# Protein content of yogurt and its bacterial starter [1-290 of 580]

Yogurt is milk fermented by Streptococcus thermophilus and Lactobacillus delbrueckii subsp. bulgaricus, sometimes with added probiotic lactobacilli. The product was lysed whole and searched against the cattle proteome and those of the expected bacteria.

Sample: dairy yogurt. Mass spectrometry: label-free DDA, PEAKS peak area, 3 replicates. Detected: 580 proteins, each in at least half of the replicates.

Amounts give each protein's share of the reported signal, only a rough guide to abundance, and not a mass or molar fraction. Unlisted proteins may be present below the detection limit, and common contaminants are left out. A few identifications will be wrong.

1. CSN1S2 (Alpha-S2-casein) [P02663] from Bos taurus  400000 ppm
2. CSN3 (Kappa-casein) [P02668] from Bos taurus  270000 ppm
3. LGB (Beta-lactoglobulin) [P02754] from Bos taurus  130000 ppm
4. LALBA (Alpha-lactalbumin) [P00711] from Bos taurus  86000 ppm
5. ALB (Albumin) [A0A140T897] from Bos taurus  16000 ppm
6. LTF (Lactotransferrin) [P24627] from Bos taurus  11000 ppm
7. A0A3Q1M3L6 (Ig-like domain-containing protein) from Bos taurus  9800 ppm
8. CSN2 (Beta-casein) [A0A452DHW7] from Bos taurus  9600 ppm
9. groEL (Chaperonin GroEL) [Q5M670] from Streptococcus thermophilus  4400 ppm
10. GLYCAM1 (Glycosylation-dependent cell adhesion molecule 1) [P80195] from Bos taurus  4200 ppm
11. PIGR (Polymeric immunoglobulin receptor) [P81265] from Bos taurus  3500 ppm
12. gapA1 (Glyceraldehyde-3-phosphate dehydrogenase) [Q5M2M7] from Streptococcus thermophilus  2700 ppm
13. XDH (Xanthine dehydrogenase/oxidase) [A0A3Q1LW91] from Bos taurus  2600 ppm
14. MFGE8 (Milk fat globule EGF and factor V/VIII domain containing) [F1MXX6] from Bos taurus  2600 ppm
15. G3N0V0 (Ig-like domain-containing protein) from Bos taurus  2200 ppm
16. BTN1A1 (Butyrophilin subfamily 1 member A1) [P18892] from Bos taurus  2100 ppm
17. LPO (Lactoperoxidase) [P80025] from Bos taurus  1700 ppm
18. LPL (Lipoprotein lipase) [P11151] from Bos taurus  1700 ppm
19. C3 (Complement C3) [Q2UVX4] from Bos taurus  1700 ppm
20. eno (Enolase) [Q5M561] from Streptococcus thermophilus  1400 ppm
21. tuf (Elongation factor Tu) [Q5M5I8] from Streptococcus thermophilus  1300 ppm
22. ANG1 (Angiogenin-1) [P10152] from Bos taurus  1100 ppm
23. G5E5T5 (Ig-like domain-containing protein) from Bos taurus  1100 ppm
24. clpL (ATP-dependent proteinase ATP-binding subunit) [Q5M324] from Streptococcus thermophilus  1100 ppm
25. FABP3 (Fatty acid-binding protein, heart) [P10790] from Bos taurus  950 ppm
26. pyk (Pyruvate kinase) [Q5M411] from Streptococcus thermophilus  830 ppm
27. TF (Serotransferrin) [Q29443] from Bos taurus  730 ppm
28. dnaK (Chaperone protein DnaK) [Q5M6D1] from Streptococcus thermophilus  720 ppm
29. A0A3Q1MU93 (Beta-2-microglobulin) from Bos taurus  710 ppm
30. AZGP1 (Alpha-2-glycoprotein 1 zinc-binding) [A0A452DK44] from Bos taurus  600 ppm
31. fba (Fructose-bisphosphate aldolase) [Q5M2E1] from Streptococcus thermophilus  560 ppm
32. LOC100848610 (Lipocalin/cytosolic fatty-acid binding domain-containing protein) [A0A3Q1LYX2] from Bos taurus  550 ppm
33. CRISP3 (Cysteine-rich secretory protein 2) [Q3ZCL0] from Bos taurus  550 ppm
34. NPC2 (NPC intracellular cholesterol transporter 2) [P79345] from Bos taurus  530 ppm
35. NUCB1 (Nucleobindin-1) [Q0P569] from Bos taurus  500 ppm
36. pgk (Phosphoglycerate kinase) [Q8VVB6] from Streptococcus thermophilus  470 ppm
37. A0A3Q1LRW4 (Ig-like domain-containing protein) from Bos taurus  410 ppm
38. F1MH40 (Ig-like domain-containing protein) from Bos taurus  410 ppm
39. groES (Co-chaperonin GroES) [Q5M671] from Streptococcus thermophilus  390 ppm
40. ldh (L-lactate dehydrogenase) [Q5M3T6] from Streptococcus thermophilus  380 ppm
41. RNASE4 (Ribonuclease 4) [P15467] from Bos taurus  370 ppm
42. HHIPL2 (HHIP like 2) [E1BGX8] from Bos taurus  330 ppm
43. B4GALT1 (Beta-1,4-galactosyltransferase 1) [P08037] from Bos taurus  310 ppm
44. A0A3Q1M3U5 (Ig-like domain-containing protein) from Bos taurus  310 ppm
45. PLIN2 (Perilipin) [F1N1N6] from Bos taurus  300 ppm
46. RNASE1 (Ribonuclease pancreatic) [P61823] from Bos taurus  300 ppm, seen in 2 of 3
47. fusA (Elongation factor G) [Q5M2M6] from Streptococcus thermophilus  260 ppm
48. PTPN6 (Tyrosine-protein phosphatase non-receptor type) [A0A3Q1M739] from Bos taurus  220 ppm, seen in 2 of 3
49. GP2 (Glycoprotein 2) [F1N726] from Bos taurus  200 ppm
50. FGFBP1 (Fibroblast growth factor-binding protein 1) [Q9MZ06] from Bos taurus  180 ppm
51. rplB (Large ribosomal subunit protein uL2) [Q5M2B6] from Streptococcus thermophilus  180 ppm
52. rpsB (Small ribosomal subunit protein uS2) [Q5M6G5] from Streptococcus thermophilus  170 ppm
53. CREG1 (Cellular repressor of E1A stimulateds 1) [F1MX50] from Bos taurus  170 ppm
54. rpsA (30S ribosomal protein S1) [Q5M599] from Streptococcus thermophilus  170 ppm
55. FASN (Fatty acid synthase) [F1N647] from Bos taurus  170 ppm
56. gapN (NADP-dependent glyceraldehyde-3-phosphate dehydrogenase) [Q5M3U8] from Streptococcus thermophilus  170 ppm
57. CD36 (Platelet glycoprotein 4) [P26201] from Bos taurus  160 ppm
58. gpmA (2,3-bisphosphoglycerate-dependent phosphoglycerate mutase) [Q8VVB5] from Streptococcus thermophilus  160 ppm
59. PTGDS (Prostaglandin-H2 D-isomerase) [O02853] from Bos taurus  150 ppm
60. tig (Trigger factor) [Q5M6C2] from Streptococcus thermophilus  140 ppm
61. clpL... (ATP-dependent Clp protease ATP-binding subunit) [Q1G869] from Lactobacillus delbrueckii  140 ppm
62. tpiA (Triosephosphate isomerase) [Q8VVC1] from Streptococcus thermophilus  140 ppm
63. CD14 (Monocyte differentiation antigen CD14) [A6QNL0] from Bos taurus  140 ppm
64. gdhA (Glutamate dehydrogenase) [Q5M5N6] from Streptococcus thermophilus  130 ppm
65. lacZ (Beta-galactosidase) [Q5M3K5] from Streptococcus thermophilus  130 ppm
66. AGPAT1 (1-acyl-sn-glycerol-3-phosphate acyltransferase alpha) [Q95JH2] from Bos taurus  130 ppm
67. QSOX1 (Sulfhydryl oxidase) [A0A3Q1N9Y5] from Bos taurus  130 ppm
68. malQ (4-alpha-glucanotransferase) [Q5M4E4] from Streptococcus thermophilus  120 ppm
69. rplE (Large ribosomal subunit protein uL5) [Q5M2C5] from Streptococcus thermophilus  120 ppm
70. rplM (Large ribosomal subunit protein uL13) [Q5M6E7] from Streptococcus thermophilus  120 ppm
71. A0A3Q1LPG0 (Ig-like domain-containing protein) from Bos taurus  120 ppm
72. tsf (Elongation factor Ts) [Q5M6G4] from Streptococcus thermophilus  110 ppm
73. stu1986 (General stress protein Gls24 family) [Q5M266] from Streptococcus thermophilus  110 ppm
74. NUCB2 (Nucleobindin 2) [F6Q8A8] from Bos taurus  110 ppm
75. FOLR1 (Folate receptor alpha) [P02702] from Bos taurus  110 ppm
76. GSN (Gelsolin) [F1N1I6] from Bos taurus  110 ppm
77. amiA3 (Oligopeptide ABC uptake transporter substrate-binding protein) [Q5M3H2] from Streptococcus thermophilus  110 ppm
78. pgi (Glucose-6-phosphate isomerase) [Q8VVB7] from Streptococcus thermophilus  110 ppm
79. rpsC (Small ribosomal subunit protein uS3) [Q5M2B9] from Streptococcus thermophilus  100 ppm
80. SPP1 (Secreted phosphoprotein 1) [A0A3Q1LZU0] from Bos taurus  97 ppm
81. FGB (Fibrinogen beta chain) [A0A3Q1MG04] from Bos taurus  97 ppm
82. cysM1 (Cysteine synthase) [Q5M5T6] from Streptococcus thermophilus  96 ppm
83. CRISPLD2 (Cysteine-rich secretory protein LCCL domain-containing 2) [A6QLZ7] from Bos taurus  95 ppm
84. rpsH (Small ribosomal subunit protein uS8) [Q5M2C7] from Streptococcus thermophilus  95 ppm
85. RYR1 (Ryanodine receptor 1) [A0A3Q1N1B8] from Bos taurus  92 ppm
86. CLU (Clusterin) [P17697] from Bos taurus  92 ppm
87. amiA2 (Oligopeptide ABC uptake transporter substrate-binding protein) [Q5M6C6] from Streptococcus thermophilus  92 ppm
88. rplK (Large ribosomal subunit protein uL11) [Q5M2J9] from Streptococcus thermophilus  91 ppm
89. rpsE (Small ribosomal subunit protein uS5) [Q5M2D0] from Streptococcus thermophilus  88 ppm
90. stu0557 (Oxidoreductase pyridine nucleotide-disulfide) [Q5M5D4] from Streptococcus thermophilus  87 ppm
91. rplV (Large ribosomal subunit protein uL22) [Q5M2B8] from Streptococcus thermophilus  87 ppm
92. ilvC (Ketol-acid reductoisomerase (NADP(+))) [Q5M2F2] from Streptococcus thermophilus  84 ppm
93. FGG (Fibrinogen gamma-B chain) [P12799] from Bos taurus  83 ppm
94. PPIA (Peptidyl-prolyl cis-trans isomerase A) [P62935] from Bos taurus  82 ppm
95. rpsG (Small ribosomal subunit protein uS7) [Q5M2M5] from Streptococcus thermophilus  81 ppm
96. rpmE2 (Large ribosomal subunit protein bL31B) [Q5M4X0] from Streptococcus thermophilus  81 ppm
97. atpD (ATP synthase subunit beta) [Q5M5J1] from Streptococcus thermophilus  79 ppm
98. G3MXG6 (Ig-like domain-containing protein) from Bos taurus  79 ppm
99. rpsI (Small ribosomal subunit protein uS9) [Q5M6E6] from Streptococcus thermophilus  79 ppm
100. stu1176 (DUF3042 domain-containing protein) [Q5M429] from Streptococcus thermophilus  79 ppm
101. cysD (O-acetylhomoserine sulfhydrylase) [Q5M4H0] from Streptococcus thermophilus  74 ppm
102. guaB (Inosine-5'-monophosphate dehydrogenase) [Q5M236] from Streptococcus thermophilus  74 ppm
103. CD9 (CD9 antigen) [P30932] from Bos taurus  74 ppm
104. pfk (ATP-dependent 6-phosphofructokinase) [Q5M410] from Streptococcus thermophilus  70 ppm
105. HSTN (Histatherin) [C6KGD8] from Bos taurus  67 ppm
106. ABCG2 (ATP binding cassette subfamily G member 2) [B2D1N9] from Bos taurus  66 ppm
107. atpA (ATP synthase subunit alpha) [Q5M5J3] from Streptococcus thermophilus  66 ppm
108. rplF (Large ribosomal subunit protein uL6) [Q5M2C8] from Streptococcus thermophilus  65 ppm
109. TTR (Transthyretin) [O46375] from Bos taurus  64 ppm
110. SLC34A2 (Solute carrier family 34 member 2) [A0A3Q1MG98] from Bos taurus  63 ppm
111. AHSG (Alpha-2-HS-glycoprotein) [P12763] from Bos taurus  62 ppm
112. secA (Protein translocase subunit SecA) [Q5M2S3] from Streptococcus thermophilus  62 ppm
113. APOH (Beta-2-glycoprotein 1) [P17690] from Bos taurus  61 ppm, seen in 2 of 3
114. SCGB1D (Secretoglobin family 1D member) [A0JNP2] from Bos taurus  59 ppm
115. IDH1 (Isocitrate dehydrogenase) [A0A140T8A5] from Bos taurus  58 ppm
116. rplQ (Large ribosomal subunit protein bL17) [Q5M2E0] from Streptococcus thermophilus  57 ppm
117. CATHL1 (Cathelicidin-1) [P22226] from Bos taurus  55 ppm
118. ACO1 (Aconitase 1) [A0A3Q1MHC4] from Bos taurus  55 ppm, seen in 2 of 3
119. APOA1 (Apolipoprotein A-I) [P15497] from Bos taurus  55 ppm
120. FGA (Fibrinogen alpha chain) [F6QND5] from Bos taurus  54 ppm
121. rplS (Large ribosomal subunit protein bL19) [Q5M427] from Streptococcus thermophilus  54 ppm
122. JCHAIN (Immunoglobulin J chain) [Q3SYR8] from Bos taurus  54 ppm
123. rpsJ (Small ribosomal subunit protein uS10) [Q5M2B2] from Streptococcus thermophilus  54 ppm
124. rpsD (Small ribosomal subunit protein uS4) [Q5M255] from Streptococcus thermophilus  53 ppm
125. rpsP (Small ribosomal subunit protein bS16) [Q5M387] from Streptococcus thermophilus  53 ppm
126. SERPING1 (Serpin family G member 1) [E1BMJ0] from Bos taurus  52 ppm
127. rplD (Large ribosomal subunit protein uL4) [Q5M2B4] from Streptococcus thermophilus  52 ppm
128. GRN (Granulin) [E1BHY6] from Bos taurus  51 ppm
129. A1BG (Alpha-1B-glycoprotein) [Q2KJF1] from Bos taurus  50 ppm
130. rpmD (Large ribosomal subunit protein uL30) [Q5M2D1] from Streptococcus thermophilus  49 ppm
131. rplC (Large ribosomal subunit protein uL3) [Q5M2B3] from Streptococcus thermophilus  49 ppm
132. CST3 (Cystatin-C) [P01035] from Bos taurus  48 ppm
133. grpE (Protein GrpE) [Q5M6D2] from Streptococcus thermophilus  47 ppm
134. rpsS (Small ribosomal subunit protein uS19) [Q5M2B7] from Streptococcus thermophilus  47 ppm
135. hstH (DNA-binding protein HU) [Q5M400] from Streptococcus thermophilus  46 ppm
136. A0A3Q1LJT1 (Ig-like domain-containing protein) from Bos taurus  46 ppm
137. rpsK (Small ribosomal subunit protein uS11) [Q5M2D8] from Streptococcus thermophilus  45 ppm
138. rpoB (DNA-directed RNA polymerase subunit beta) [Q5M2F5] from Streptococcus thermophilus  44 ppm
139. SERPINC1 (Antithrombin-III) [A0A3Q1NJR8] from Bos taurus  43 ppm
140. ptsH (Phosphocarrier protein HPr) [Q5M3U6] from Streptococcus thermophilus  43 ppm
141. GANAB (Glucosidase II alpha subunit) [A0A3Q1LZU8] from Bos taurus  42 ppm
142. LSEI_0967 (Glyceraldehyde-3-phosphate dehydrogenase) [Q03AK7] from Lacticaseibacillus paracasei  42 ppm
143. stu1199 (YrdC-like domain-containing protein) [Q5M408] from Streptococcus thermophilus  42 ppm
144. rpmA (Large ribosomal subunit protein bL27) [Q5M5P6] from Streptococcus thermophilus  41 ppm
145. LCN2 (Lipocalin 2) [E1B6Z6] from Bos taurus  41 ppm
146. rplJ (Large ribosomal subunit protein uL10) [Q5M5F2] from Streptococcus thermophilus  41 ppm
147. rplN (Large ribosomal subunit protein uL14) [Q5M2C3] from Streptococcus thermophilus  40 ppm
148. rplX (Large ribosomal subunit protein uL24) [Q5M2C4] from Streptococcus thermophilus  38 ppm
149. ACTG1 (Actin, cytoplasmic 2) [P63258] from Bos taurus  38 ppm
150. metE (5-methyltetrahydropteroyltriglutamate--homocysteine methyltransferase) [Q5M4U8] from Streptococcus thermophilus  37 ppm
151. rplT (Large ribosomal subunit protein bL20) [Q5M472] from Streptococcus thermophilus  36 ppm
152. ppaC (Probable manganese-dependent inorganic pyrophosphatase) [Q5M5T1] from Streptococcus thermophilus  36 ppm
153. stu0297 (Lipoprotein) [Q5M5Z3] from Streptococcus thermophilus  36 ppm
154. UBA52 (Ubiquitin-ribosomal protein eL40 fusion protein) [P63048] from Bos taurus  36 ppm
155. LOC100847119 (Ig-like domain-containing protein) [F1MLW8] from Bos taurus  35 ppm
156. rplA (Large ribosomal subunit protein uL1) [Q5M2K0] from Streptococcus thermophilus  34 ppm
157. CFB (Complement factor B) [P81187] from Bos taurus  34 ppm
158. MAN2B1 (Lysosomal alpha-mannosidase) [Q29451] from Bos taurus  33 ppm
159. F1MLW7 (Ig-like domain-containing protein) from Bos taurus  32 ppm
160. dnaK (Chaperone protein DnaK) [Q038N3] from Lacticaseibacillus paracasei  32 ppm
161. rpsL (Small ribosomal subunit protein uS12) [Q5M2M4] from Streptococcus thermophilus  32 ppm
162. rpsO (Small ribosomal subunit protein uS15) [Q5M6A7] from Streptococcus thermophilus  30 ppm
163. gnlA (Glutamine synthetase I alpha) [Q5M2N1] from Streptococcus thermophilus  30 ppm
164. PGLYRP1 (Peptidoglycan recognition protein 1) [Q8SPP7] from Bos taurus  30 ppm
165. stu1637 (Universal stress protein) [Q5M303] from Streptococcus thermophilus  30 ppm
166. glgP (Alpha-1 4 glucan phosphorylase) [Q5M4E5] from Streptococcus thermophilus  29 ppm
167. rplR (Large ribosomal subunit protein uL18) [Q5M2C9] from Streptococcus thermophilus  27 ppm
168. OS9 (Protein OS-9) [Q3MHX6] from Bos taurus  27 ppm
169. rplW (Large ribosomal subunit protein uL23) [Q5M2B5] from Streptococcus thermophilus  27 ppm
170. ccpA (Catabolite control protein A) [Q5M566] from Streptococcus thermophilus  27 ppm
171. stu0808 (ABC transporter substrate-binding protein PnrA-like domain-containing protein) [Q5M4T5] from Streptococcus thermophilus  26 ppm
172. rplO (Large ribosomal subunit protein uL15) [Q5M2D2] from Streptococcus thermophilus  26 ppm
173. purB (Adenylosuccinate lyase) [Q5M6I6] from Streptococcus thermophilus  26 ppm
174. galE1 (UDP-glucose 4-epimerase) [Q5M3K2] from Streptococcus thermophilus  26 ppm
175. A0A3Q1LUE9 (Ig-like domain-containing protein) from Bos taurus  25 ppm
176. FN1 (Fibronectin) [G5E5A9] from Bos taurus  25 ppm
177. CTSD (Cathepsin D) [F1MMR6] from Bos taurus  24 ppm
178. rpsM (Small ribosomal subunit protein uS13) [Q5M2D7] from Streptococcus thermophilus  23 ppm
179. frr (Ribosome-recycling factor) [Q5M5M9] from Streptococcus thermophilus  23 ppm
180. rpsQ (Small ribosomal subunit protein uS17) [Q5M2C2] from Streptococcus thermophilus  22 ppm
181. A0A3Q1LSF0 (Ig-like domain-containing protein) from Bos taurus  22 ppm, seen in 2 of 3
182. rplP (Large ribosomal subunit protein uL16) [Q5M2C0] from Streptococcus thermophilus  21 ppm
183. purH (Bifunctional purine biosynthesis protein PurH) [Q5M6J3] from Streptococcus thermophilus  21 ppm
184. SERPINA1 (Alpha-1-antiproteinase) [P34955] from Bos taurus  21 ppm
185. SERPINA3-1 (Serpin peptidase inhibitor clade A (alpha-1 antiproteinase antitrypsin) member 3) [A0A452DJK6] from Bos taurus  21 ppm
186. ldh1 (L-lactate dehydrogenase 1) [Q5FMB0] from Lactobacillus acidophilus  21 ppm
187. rpmG3 (Large ribosomal subunit protein bL33C) [Q5M277] from Streptococcus thermophilus  21 ppm
188. rpoA (DNA-directed RNA polymerase subunit alpha) [Q5M2D9] from Streptococcus thermophilus  21 ppm
189. purL (Phosphoribosylformylglycinamidine synthase II (FGAM synthetase)) [Q5M6J7] from Streptococcus thermophilus  20 ppm
190. RNASE2 (Ribonuclease A family member 2) [F1MGC2] from Bos taurus  20 ppm
191. SDF4 (45 kDa calcium-binding protein) [F1MKI5] from Bos taurus  20 ppm
192. MGC151921 (Odorant-binding protein-like) [Q0IIA2] from Bos taurus  20 ppm
193. PLG (Plasminogen) [E1B726] from Bos taurus  20 ppm
194. glcK (Glucokinase) [Q5M4Y5] from Streptococcus thermophilus  19 ppm
195. APOA4 (Apolipoprotein A4) [F1N3Q7] from Bos taurus  19 ppm
196. agp (Alpha-1-acid glycoprotein) [Q5GN72] from Bos taurus  19 ppm
197. HPX (Hemopexin) [Q3SZV7] from Bos taurus  19 ppm, seen in 2 of 3
198. Q2KIT0 (Protein HP-20 homolog) from Bos taurus  19 ppm
199. PLOD3 (procollagen-lysine 5-dioxygenase) [F1MET0] from Bos taurus  18 ppm, seen in 2 of 3
200. rpoC (DNA-directed RNA polymerase subunit beta') [Q5M2F6] from Streptococcus thermophilus  18 ppm
201. alaS (Alanine--tRNA ligase) [Q5M5L5] from Streptococcus thermophilus  18 ppm
202. stu0669 (YtxH domain-containing protein) [Q5M530] from Streptococcus thermophilus  18 ppm, seen in 2 of 3
203. rpmJ (Large ribosomal subunit protein bL36) [Q5M2D6] from Streptococcus thermophilus  18 ppm, seen in 2 of 3
204. ITIH4 (Inter-alpha-trypsin inhibitor heavy chain 4) [A0A3Q1MGQ6] from Bos taurus  17 ppm
205. rpsU (Small ribosomal subunit protein bS21) [Q038S6] from Lacticaseibacillus paracasei  17 ppm
206. eno (Enolase) [Q03AK4] from Lacticaseibacillus paracasei  17 ppm
207. asnA (Aspartate--ammonia ligase) [Q5M5S6] from Streptococcus thermophilus  17 ppm
208. KNG1 (Kininogen-1) [P01044] from Bos taurus  16 ppm
209. SELENOF (Selenoprotein F) [A8YXY3] from Bos taurus  16 ppm
210. CHI3L1 (Chitinase 3 like 1) [G3X7D2] from Bos taurus  16 ppm
211. bcaT (Branched-chain-amino-acid aminotransferase) [Q5M5A1] from Streptococcus thermophilus  16 ppm
212. pgmA (Phosphoglucomutase) [Q5M4U6] from Streptococcus thermophilus  16 ppm
213. A0A3Q1LZ90 (Ig-like domain-containing protein) from Bos taurus  15 ppm, seen in 2 of 3
214. C4A (Complement component 4A) [E1BH06] from Bos taurus  15 ppm
215. pepC (Aminopeptidase) [Q5M650] from Streptococcus thermophilus  15 ppm
216. DNAJC3 (DnaJ homolog subfamily C member 3) [Q27968] from Bos taurus  15 ppm
217. HSPA8 (Heat shock cognate 71 kDa protein) [P19120] from Bos taurus  15 ppm
218. infB (Translation initiation factor IF-2) [Q5M5V5] from Streptococcus thermophilus  15 ppm
219. ftsZ (Cell division protein FtsZ) [Q5M4X8] from Streptococcus thermophilus  15 ppm
220. A0A3Q1MT50 (Ig-like domain-containing protein) from Bos taurus  15 ppm, seen in 2 of 3
221. G3MZE0 (Ig-like domain-containing protein) from Bos taurus  14 ppm, seen in 2 of 3
222. F1N160 (Ig-like domain-containing protein) from Bos taurus  14 ppm
223. A0A3Q1MIN7 (Ig-like domain-containing protein) from Bos taurus  14 ppm
224. rpmF (Large ribosomal subunit protein bL32) [Q5M278] from Streptococcus thermophilus  14 ppm
225. GGT1 (Glutathione hydrolase) [G3N2D8] from Bos taurus  14 ppm
226. LOC104975830 (Uncharacterized protein) [F1N1Z8] from Bos taurus  14 ppm
227. LIPG (Lipoprotein lipase) [A0A3Q1LR40] from Bos taurus  14 ppm
228. stu1654 (Polar amino acid ABC uptake transporter substrate binding protein) [Q5M2Y7] from Streptococcus thermophilus  14 ppm
229. GPRC5B (G protein-coupled receptor class C group 5 member B) [Q1JPD9] from Bos taurus  14 ppm
230. sodA (Superoxide dismutase) [Q5M4Z1] from Streptococcus thermophilus  14 ppm
231. C7 (Complement component C7) [Q29RQ1] from Bos taurus  13 ppm
232. pgk (Phosphoglycerate kinase) [Q03AK6] from Lacticaseibacillus paracasei  13 ppm
233. ENPP3 (Ectonucleotide pyrophosphatase/phosphodiesterase family member 3) [P15396] from Bos taurus  13 ppm
234. aroG2 (Phospho-2-dehydro-3-deoxyheptonate aldolase) [Q5M2S4] from Streptococcus thermophilus  13 ppm
235. A2M (Alpha-2-macroglobulin) [Q7SIH1] from Bos taurus  13 ppm
236. ITIH1 (Inter-alpha-trypsin inhibitor heavy chain H1) [Q0VCM5] from Bos taurus  13 ppm
237. purM (Phosphoribosylformylglycinamidine cyclo-ligase) [Q5M6J5] from Streptococcus thermophilus  13 ppm
238. rplU (Large ribosomal subunit protein bL21) [Q5M5P7] from Streptococcus thermophilus  13 ppm
239. serS (Serine--tRNA ligase) [Q5M5X0] from Streptococcus thermophilus  13 ppm
240. ptsI (Phosphoenolpyruvate-protein phosphotransferase) [Q5M3U7] from Streptococcus thermophilus  12 ppm
241. fabF (3-oxoacyl-[acyl-carrier-protein] synthase 2) [Q5M5R6] from Streptococcus thermophilus  12 ppm
242. EEF1A1 (Elongation factor 1-alpha 1) [P68103] from Bos taurus  12 ppm
243. COL14A1 (Collagen type XIV alpha 1 chain) [E1BA17] from Bos taurus  12 ppm
244. rpsR (Small ribosomal subunit protein bS18) [Q5M2Q5] from Streptococcus thermophilus  12 ppm
245. SERPINF1 (Pigment epithelium-derived factor) [Q95121] from Bos taurus  11 ppm
246. CDC42 (Cell division control protein 42 homolog) [Q2KJ93] from Bos taurus  11 ppm
247. fabK (Trans-2-enoyl-ACP reductase II) [Q5M5R9] from Streptococcus thermophilus  11 ppm
248. LBP (Lipopolysaccharide-binding protein) [F1MNN7] from Bos taurus  11 ppm
249. CP (Ceruloplasmin) [F1N076] from Bos taurus  11 ppm
250. HTRA1 (HtrA serine peptidase 1) [A0A452DI93] from Bos taurus  11 ppm
251. HSPA5 (Endoplasmic reticulum chaperone BiP) [Q0VCX2] from Bos taurus  11 ppm
252. purF (Amidophosphoribosyltransferase) [Q5M6J6] from Streptococcus thermophilus  11 ppm
253. def (Peptide deformylase) [Q5M6B0] from Streptococcus thermophilus  11 ppm
254. pepN (Aminopeptidase) [Q5M4F0] from Streptococcus thermophilus  10 ppm
255. gap (Glyceraldehyde-3-phosphate dehydrogenase) [Q1GB27] from Lactobacillus delbrueckii  10 ppm
256. upp (Uracil phosphoribosyltransferase) [Q5M5U5] from Streptococcus thermophilus  10 ppm
257. deoB (Phosphopentomutase) [Q5M482] from Streptococcus thermophilus  10 ppm
258. adk (Adenylate kinase) [Q5M2D4] from Streptococcus thermophilus  9.8 ppm
259. purA (Adenylosuccinate synthetase) [Q5M2A7] from Streptococcus thermophilus  9.7 ppm
260. efp (Elongation factor P) [Q5M2R5] from Streptococcus thermophilus  9.6 ppm
261. stu1161 (Polar amino acid ABC uptake transporter ATP-binding protein) [Q5M445] from Streptococcus thermophilus  9.6 ppm
262. CFI (Complement factor I) [A0A3Q1MF14] from Bos taurus  9.6 ppm
263. GDI2 (Rab GDP dissociation inhibitor) [A0A3Q1MPF1] from Bos taurus  9.4 ppm
264. stu1987 (CsbD-like domain-containing protein) [Q5M265] from Streptococcus thermophilus  9.3 ppm
265. LBA0698 (Glyceraldehyde-3-phosphate dehydrogenase) [Q5FL51] from Lactobacillus acidophilus  9.2 ppm
266. thiJ (4-methyl-5(B-hydroxyethyl)-thiazole monophosphate biosynthesis enzyme) [Q5M4J4] from Streptococcus thermophilus  9.2 ppm
267. F2 (Prothrombin) [P00735] from Bos taurus  9.1 ppm, seen in 2 of 3
268. PEBP1 (Phosphatidylethanolamine-binding protein 1) [P13696] from Bos taurus  8.8 ppm
269. htrA (Exported serine protease) [Q5M228] from Streptococcus thermophilus  8.8 ppm
270. gloA (Glyoxalase I/lactoylglutathione lyase) [Q5M3A3] from Streptococcus thermophilus  8.6 ppm
271. stu1579 (Polar amino acid ABC uptake transporter substrate binding protein) [Q5M359] from Streptococcus thermophilus  8.5 ppm
272. SERPINA3-7 (Endopin 2) [A0A0A0MP92] from Bos taurus  8.4 ppm
273. NELL2 (Protein kinase C-binding protein NELL2) [A6QR11] from Bos taurus  8.1 ppm
274. msrA1 (Peptide methionine sulfoxide reductase MsrA) [Q5M3N8] from Streptococcus thermophilus  8 ppm
275. guaA (GMP synthase [glutamine-hydrolyzing]) [Q5M4P4] from Streptococcus thermophilus  8 ppm
276. lacS (Lactose permease) [Q5M3K4] from Streptococcus thermophilus  8 ppm, seen in 2 of 3
277. dnaJ (Chaperone protein DnaJ) [Q5M6D0] from Streptococcus thermophilus  7.9 ppm
278. DAG1 (Dystroglycan 1) [A0A3Q1MDA4] from Bos taurus  7.9 ppm
279. tkt (Transketolase) [Q5M5Y5] from Streptococcus thermophilus  7.9 ppm
280. clpE (ATP-dependent Clp protease) [Q5M592] from Streptococcus thermophilus  7.9 ppm
281. valS (Valine--tRNA ligase) [Q5M5J8] from Streptococcus thermophilus  7.8 ppm
282. G3N0S9 (Sushi domain-containing protein) from Bos taurus  7.8 ppm
283. proS (Proline--tRNA ligase) [Q5M674] from Streptococcus thermophilus  7.7 ppm
284. APOE (Apolipoprotein E) [A0A140T881] from Bos taurus  7.7 ppm
285. rpsT (Small ribosomal subunit protein bS20) [Q5M4T9] from Streptococcus thermophilus  7.7 ppm
286. SERPINA3-6 (Serpin A3-6) [A2I7N2] from Bos taurus  7.6 ppm
287. RAB18 (Ras-related protein Rab-18) [A0A452DIB1] from Bos taurus  7.5 ppm, seen in 2 of 3
288. slpA (S-layer protein) [P35829] from Lactobacillus acidophilus  7.4 ppm
289. CLEC3B (C-type lectin domain family 3 member B) [A0A452DIU4] from Bos taurus  7.4 ppm, seen in 2 of 3
290. clpP (ATP-dependent Clp protease proteolytic subunit) [Q5M5U4] from Streptococcus thermophilus  7.4 ppm

Caseins, beta-lactoglobulin and alpha-lactalbumin lead among the milk proteins. The most visible bacterial proteins are chaperonin GroEL, glyceraldehyde-3-phosphate dehydrogenase, enolase, elongation factor Tu, the ClpL proteinase subunit and pyruvate kinase, abundant housekeeping proteins of lactic acid bacteria.